**Proteins co-purifying with endogenously TY-1-tagged BRCA1 in unirradiated human RPE1 cells**

A TY-1 epitope tag was knocked into the 3′ end of the endogenous BRCA1 gene in RPE1 hTERT TP53-knockout cells, so the protein is expressed at its natural level. Anti-TY-1 immunoprecipitates from these unirradiated cells were compared with those from the parental untagged cells.

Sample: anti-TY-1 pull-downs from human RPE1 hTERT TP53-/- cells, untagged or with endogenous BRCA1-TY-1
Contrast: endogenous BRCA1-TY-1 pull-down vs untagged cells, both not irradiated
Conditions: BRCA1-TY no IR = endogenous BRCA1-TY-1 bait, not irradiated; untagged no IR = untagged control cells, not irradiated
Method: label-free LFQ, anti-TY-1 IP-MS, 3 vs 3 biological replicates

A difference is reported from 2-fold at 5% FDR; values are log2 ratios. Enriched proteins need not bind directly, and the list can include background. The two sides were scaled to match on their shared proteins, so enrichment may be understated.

Of 372 proteins compared, 4 were enriched.

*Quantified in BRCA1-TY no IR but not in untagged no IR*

| Gene | Description | Replicates detected |
| --- | --- | --- |
| BRCA1 | Breast cancer type 1 susceptibility protein | 3/3 |
| BRIP1 | Fanconi anemia group J protein | 3/3 |
| BRCC3 | Lys-63-specific deubiquitinase BRCC36 | 3/3 |
| BABAM2 | BRISC and BRCA1-A complex member 2 | 3/3 |

Besides BRCA1 itself, BRIP1 and the BRCA1-A complex members BRCC36 and BRE/BABAM2 stood out. This probably reflects the low abundance of endogenous BRCA1 and the limited depth of the pull-down.